Asparagine synthetase domain-containing protein 1 (U3KQP1) in Homo sapiens

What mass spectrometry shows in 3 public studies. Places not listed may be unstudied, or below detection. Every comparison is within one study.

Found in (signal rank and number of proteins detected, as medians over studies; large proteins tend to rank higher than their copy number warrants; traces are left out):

- HMC3 cells: rank 4800 of 8200 (1 study)
- MIA PaCa-2 cells: rank 5500 of 8600 (1 study)
- IMR-90 cells: rank 5500 of 8500 (1 study)